## BCL11A – BCL11 transcription factor A in Homo sapiens

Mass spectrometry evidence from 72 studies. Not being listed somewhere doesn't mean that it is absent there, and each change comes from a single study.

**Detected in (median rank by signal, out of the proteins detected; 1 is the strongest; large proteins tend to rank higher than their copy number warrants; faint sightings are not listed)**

- cortical plate — no. 350 of 2600 (1 study)
- SEM cells — no. 1900 of 8100 (1 study)
- frontal lobe — no. 1200 of 3000 (1 study)
- skin tumor — no. 2000 of 6500 (1 study)
- KBM-7 cells — no. 2300 of 7500 (1 study)
- ovarian carcinoma — no. 1900 of 4400 (1 study)
- neurons — no. 2300 of 5800 (1 study)
- double-positive cells — no. 2300 of 5800 (1 study)
- NALM-6 cells — no. 2900 of 8100 (1 study)
- CD34+ hematopoietic stem/progenitor cells — no. 3100 of 7000 (1 study)
- Flp-In T-REx 293 cells — no. 3400 of 8300 (1 study)
- peripheral blood AML blasts — no. 2800 of 5500 (1 study)
- mobilized peripheral blood CD34+ cells — no. 3500 of 8300 (1 study)
- neural progenitor cells — no. 3100 of 5700 (1 study)
- peripheral blood leukemia cells — no. 3000 of 5500 (1 study)
- CD34+ bone marrow cells — no. 2600 of 4100 (1 study)
- RS4;11 cells — no. 3200 of 5800 (1 study)
- SK-N-BE(2) cells — no. 3100 of 5600 (1 study)
- SK-N-BE(2) cells (Homo sapiens with Human alphaherpesvirus 3) — no. 3200 of 5600 (1 study)
- Merkel cell carcinoma xenograft tumor (Homo sapiens with Mus musculus) — no. 4400 of 11000 (1 study)
- Jurkat cells — no. 4300 of 8800 (2 studies, 2800 to 5800)
- leukemic stem/progenitor cells — no. 4200 of 7800 (1 study)
- OCI-AML2 cells — no. 3800 of 6100 (1 study)
- HEK293T cells — no. 4400 of 8000 (4 studies, 2400 to 6700)
- HEK293T cells (Homo sapiens with Severe acute respiratory syndrome coronavirus 2) — no. 3600 of 5200 (1 study)
- Kasumi-1 cells — no. 3900 of 5900 (1 study)
- telencephalic organoids — no. 3900 of 5900 (1 study)
- MOLM-13 cells — no. 3900 of 5800 (2 studies, 1600 to 6100)
- KG-1a cells — no. 4000 of 6000 (1 study)
- cortical organoids — no. 4100 of 6100 (1 study)
- medulloblastoma — no. 4800 of 7200 (1 study)
- K562 cells — no. 5100 of 8100 (1 study)
- U937 cells — no. 4900 of 7300 (1 study)
- iPSC-derived neural cells — no. 5400 of 8300 (1 study)
- mesenchymal stem cells — no. 5200 of 7500 (1 study)
- HEK293 cells — no. 5400 of 8100 (5 studies, 3700 to 6700)

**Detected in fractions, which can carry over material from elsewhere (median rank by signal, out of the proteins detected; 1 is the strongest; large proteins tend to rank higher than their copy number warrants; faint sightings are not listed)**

- fetal cortex cerebroids, soluble ECM fraction — no. 790 of 2800 (1 study)

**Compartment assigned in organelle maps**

- nucleus — NCI-H727 cells, HEK293 cells
- nucleus, including speckles — HCC827 cells, NCI-H322 cells
- nucleoplasm — HEK293 cells

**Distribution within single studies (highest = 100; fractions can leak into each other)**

- haematopoietic and lymphoid cancer cell lines 100, upper aerodigestive tract cancer cell lines 40, esophagus cancer cell lines 37, prostate cancer cell lines 26, down to breast cancer cell lines 9
- HCC1187 cells 100, HCC1569 cells 52, HCC1937 cells 28, BT-549 cells 24, down to LCC2 cells 16
- HCC1599 cells 100, HCC2157 cells 83, BT-549 cells 41, HCC1937 cells 37, down to SUM185PE cells 32
- COG-LL-355h cells 100, MHH-CALL-3 cells 70, COG-LL-402h cells 68, REH cells 68, down to HPB-ALL cells 11
- Jurkat cells 100, HEK293T cells 47, CAL-33 cells 40, SK-N-AS cells 22

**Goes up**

- human ASC/TERT1 adipose-derived mesenchymal stem cells carrying an empty vector; osteogenic induction for 14 days vs growth medium (day 0), mock control cells: 1.9x (n=3)
- 10-week cortical organoids differentiated from human induced pluripotent stem cells vs human induced pluripotent stem cells (UCLiOO017-A-1 line); cortical organoids (IDMA medium) vs undifferentiated iPSCs: quantified only in IDMA organoid (n=3)
- human neural stem cells differentiated in culture for 14 days vs human neural stem cells in culture; 14 days of differentiation (PBS) vs undifferentiated: quantified only in PBS (n=3)
- human HEK293T cells; chronic heat stress 39 °C for 1 day vs 37 °C, wild type: 2.1x (n=3)
- human HEK293T cells; chronic heat stress 39 °C for 4 days vs 37 °C, wild type: 1.6x (n=3)
- human hematopoietic stem cells cultured ex vivo; day 11 vs day 7 of culture: quantified only in Day 11 (n=4)
- human induced pluripotent stem cells differentiated into keratinocytes in culture; passage 0 vs day 17 of differentiation: 2.3x (n=5)
- human Jurkat T cells; activation for 6 h vs unstimulated: 1.7x (n=3)
- intact dorsal forebrain-enriched telencephalic organoids grown from human H9 embryonic stem cells; day 60 vs day 40: 1.4x (n=3)
- human U1 promonocytic cells latently infected with HIV-1; DON vs untreated: 1.3x (n=3)
- human U1 promonocytic cells latently infected with HIV-1; DON plus prostratin vs untreated: 1.3x (n=3)

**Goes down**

- primary B cells isolated from human peripheral blood and cultured; EBV infection (2 days) vs uninfected: 1.4x (n=3)
- primary B cells isolated from human peripheral blood and cultured; EBV infection (4 days) vs uninfected: 1.7x (n=3)
- primary B cells isolated from human peripheral blood and cultured; EBV infection (7 days) vs uninfected: 2.2x (n=3)
- primary B cells isolated from human peripheral blood and cultured; EBV infection (14 days) vs uninfected: 3.2x (n=3)
- primary B cells isolated from human peripheral blood and cultured; EBV infection (28 days) vs uninfected: 4.6x (n=3)
- human HEK293 Flp-In T-REx cells with tetracycline-induced KRAS-APEX2 fusion; KRAS G12D vs wild-type KRAS expression: 1.8x (n=3)
- human HEK293 cells; ATP5F1B knockout vs wild type: 2.5x (n=3)
- human HEK293 wild-type cells; hypoxia (1% O2, 1 week) vs normoxia (21% O2): 1.7x (n=3)
- CD34-positive hematopoietic stem cells from mobilized peripheral blood of healthy donors, expanded in vitro; 14 days on 2D polystyrene vs day 0: 3.1x (n=4)
- CD34-positive hematopoietic stem cells from mobilized peripheral blood of healthy donors, expanded in vitro; 14 days on 3D PDMS scaffolds vs day 0: 3.9x (n=4)
- human HL-60 acute myeloid leukemia cells; venetoclax-azacitidine resistant subline vs parental: 2.4x (n=4)
- human JeKo-1 mantle cell lymphoma cells with CRISPR activation; CTL019 CAR-T cells (3 days) vs no CAR-T cells, non-targeting control: 1.8x (n=3)
- laser-microdissected cells from FFPE lymph node tissue of a patient with composite lymphoma; classical Hodgkin lymphoma cells vs germinal centre B cells: quantified only in Germinal centre (n=4, technical repeats)
- hSYN1::dTomato-positive cells FACS-sorted from telencephalic organoids grown from human H9 dual reporter stem cells; day 120 vs day 40 in hSYN1::dTomato+ neurons: 1.3x (n=3)
- human SW1222 colorectal cancer cells; hypoxia vs normoxia, both at pH 6.4: 2.3x (n=3)
- human SW1222 colorectal cancer cells; acidic pH 6.4 vs pH 7.4, both in hypoxia: 2.2x (n=3)
- intact dorsal forebrain-enriched telencephalic organoids grown from human H9 embryonic stem cells; day 120 vs day 90: 1.3x (n=3)
- human U1 promonocytic cells latently infected with HIV-1; prostratin vs untreated: 1.3x (n=3)

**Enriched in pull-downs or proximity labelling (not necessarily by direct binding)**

- BioID streptavidin pull-downs of BirA*-GR from human Flp-In T-REx 293 cells vs streptavidin pull-downs of BirA* control from human Flp-In T-REx 293 cells; BirA*-GR pull-down vs BirA* alone, both with dexamethasone: quantified only in GR Dex (n=2)
- streptavidin pull-downs of BioID-labelled proteins from human Flp-In T-REx 293 cells; PIH1D1 BioID vs EGFP BioID, starvation: quantified only in PIH1D1 starved (n=3)
- streptavidin pull-downs of BioID-labelled proteins from human Flp-In T-REx 293 cells; UXT BioID vs EGFP BioID, starvation: quantified only in UXT starved (n=3)
- anti-FLAG pull-downs from human HAP1 cells; HDAC1-FLAG pull-down vs control pull-down: quantified only in HDAC1-FLAG (n=3)
- anti-GFP pull-downs from human HEK293T cells transiently expressing GFP-fusion proteins; GFP-TRIB3 pull-down vs GFP alone: quantified only in TRIB3 WT (n=3)
- anti-GFP pull-downs from human HEK293T cells transiently expressing GFP-fusion proteins; GFP-TRIB3 C-terminal deletion pull-down vs GFP alone: quantified only in TRIB3 dC (n=3)
- streptavidin pull-downs of biotinylated proteins from human HEK293T cells expressing miniTurbo fusions; MAFG miniTurbo pull-down (DMSO) vs NLS-miniTurbo control: quantified only in MAFG DMSO (n=2)
- anti-FLAG pull-downs from nuclear extract of human induced pluripotent stem cells; MBD3-3xFLAG pull-down vs untagged control pull-down: quantified only in MBD3-FLAG (n=3)
- ChIP pull-downs of crosslinked chromatin from human Jurkat cells; MYB ChIP vs IgG ChIP, both dTAG-treated: quantified only in dTAG MYB (n=4)
- anti-EVI1 immunoprecipitates from nuclear lysates of human MUTZ3 cells vs IgG control immunoprecipitates from nuclear lysates of human MUTZ3 cells; EVI1 IP vs IgG IP, in 4x PLDLS cells: quantified only in EVI1 IP PLDLS (n=3)
- neutravidin pull-downs of biotinylated proteins from human NB4 cells expressing BirA ligase; C/EBPα p42-BirA vs BirA alone: 22x (n=8)
- neutravidin pull-downs of biotinylated proteins from human NB4 cells expressing BirA ligase; C/EBPα p30-BirA vs BirA alone: 17x (n=4)
- human NCI-H69 small cell lung cancer cells; EZH2 ProtA-TurboID vs IgG control, after DMSO: 2.7x (n=3)

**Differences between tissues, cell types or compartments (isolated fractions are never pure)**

- microdissected layers of human developing neocortex; cortical plate vs ventricular zone: 17x higher (n=4, technical repeats)
- Homo sapiens; hSYN1::dTomato+ neurons vs SOX2::EGFP+ progenitors at day 40: 1.4x higher (n=3)
- Homo sapiens; hSYN1::dTomato+ neurons vs SOX2::EGFP+ progenitors at day 60: 2.9x higher (n=3)
- Homo sapiens; hSYN1::dTomato+ neurons vs SOX2::EGFP+ progenitors at day 90: 2.4x higher (n=3)
- Homo sapiens; hSYN1::dTomato+ neurons vs SOX2::EGFP+ progenitors at day 120: 1.4x higher (n=3)

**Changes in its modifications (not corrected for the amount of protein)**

- K384 acetylation (Q9H165): human HAP1 cells; catalytically inactive HDAC2 transgene vs wild type: 1.9x higher (n=3)
- K384 acetylation (Q9H165): human HAP1 cells; HDAC2 knockout with catalytically inactive HDAC2 vs wild type: 2.2x higher (n=3)
- K384 acetylation (Q9H165): human HAP1 cells; HDAC3 knockout with catalytically inactive HDAC3 vs wild type: 2.1x lower (n=3)
- S201 phosphorylation (Q9H165): human Jurkat T cells; activation for 15 min vs unstimulated: 1.9x higher (n=3)
- S201 phosphorylation (Q9H165): human Jurkat T cells; activation for 6 h vs unstimulated: 1.7x higher (n=3)
- S205 phosphorylation (Q9H165): human DLD-1 cells; 10% serum (10 min) vs untreated: 18x lower (n=4)
- S205 phosphorylation (Q9H165): human ML-1 cells; 10% serum (10 min) vs untreated: 8.3x lower (n=4)
- S540 phosphorylation (Q9H165): human HaCaT cells; 10% serum (10 min) vs untreated: 6.2x higher (n=4)
- S625 phosphorylation (Q9H165): human 5637 bladder cancer cells; hypoxia and glucose deprivation vs normoxia and glucose-replete: 3.4x lower (n=3)
- S625 phosphorylation (Q9H165): FACS-sorted erythroid cells from in vitro differentiation of human CD34+ hematopoietic stem and progenitor cells; orthochromatic stage vs polychromatophilic stage: 2.3x lower (n=4)
- S625 and/or S630 phosphorylation (Q9H165): human RPE-1 retinal pigment epithelial cells; DYRK1A(WT)-SFB overexpression vs parental: 2x lower (n=4)
- S630 phosphorylation (Q9H165): FACS-sorted erythroid cells from in vitro differentiation of human CD34+ hematopoietic stem and progenitor cells; orthochromatic stage vs polychromatophilic stage: 2.6x lower (n=4)
- S679 phosphorylation (Q9H165): human HaCaT cells; 10% serum (10 min) vs untreated: 12x higher (n=4)
- S86 phosphorylation (Q9H165): human pluripotent stem cells differentiating into cerebral organoids; 1 day vs 0 min of differentiation: 1.9x lower (n=4)
- S86 phosphorylation (Q9H165): human pluripotent stem cells differentiating into cerebral organoids; 4 days vs 0 min of differentiation: 3x lower (n=4)
- S86 phosphorylation (Q9H165): human pluripotent stem cells differentiating into cerebral organoids; 8 days vs 0 min of differentiation: 2.6x lower (n=4)
- S86 phosphorylation (Q9H165): human SW-480 colorectal adenocarcinoma cells; LB-100 (4 µM, 12 h) vs untreated: 1.7x lower (n=4)
- S88 phosphorylation (Q9H165): human pluripotent stem cells differentiating into cerebral organoids; 1 day vs 0 min of differentiation: 1.9x lower (n=4)
- S88 phosphorylation (Q9H165): human pluripotent stem cells differentiating into cerebral organoids; 4 days vs 0 min of differentiation: 4x lower (n=4)
- S88 phosphorylation (Q9H165): human pluripotent stem cells differentiating into cerebral organoids; 8 days vs 0 min of differentiation: 3.5x lower (n=4)
- T208 phosphorylation (Q9H165): human Jurkat T cells; activation for 15 min vs unstimulated: 2x higher (n=3)
- T208 phosphorylation (Q9H165): human Jurkat T cells; activation for 6 h vs unstimulated: 1.8x higher (n=3)
- T208 phosphorylation (Q9H165): human Jurkat T cells; activation for 18 h vs unstimulated: 1.6x lower (n=3)
- T208 phosphorylation (Q9H165): human SU-DHL-4 cells; additional 10% serum (10 min) vs untreated: 3.1x higher (n=4)
- T701 phosphorylation (Q9H165): human BL-2 Burkitt lymphoma cells; 30 min anti-IgM stimulation vs unstimulated, both with DMSO solvent: 1.5x lower (n=2)